# lrch3 – DISP complex protein LRCH3 isoform X2, Danio rerio [A0A286YBW2]

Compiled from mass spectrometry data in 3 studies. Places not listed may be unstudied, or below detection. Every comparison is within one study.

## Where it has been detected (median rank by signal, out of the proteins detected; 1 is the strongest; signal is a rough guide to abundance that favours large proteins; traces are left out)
- PAC2 cells [no. 1800 of 6400 (1 study)]
- liver [no. 2200 of 5200 (1 study)]
- larval trunk [no. 3700 of 6800 (1 study)]